Homo sapiens ROPN1B (Ropporin-1B) [Q9BZX4]

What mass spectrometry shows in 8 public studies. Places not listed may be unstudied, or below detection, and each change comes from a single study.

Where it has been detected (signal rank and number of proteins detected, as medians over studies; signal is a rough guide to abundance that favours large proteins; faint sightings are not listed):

  semen | #64 of 1800 (1 study)
  sperm | #86 of 2400 (8 studies, middle half 28 to 220)
  seminal plasma | #100 of 780 (1 study)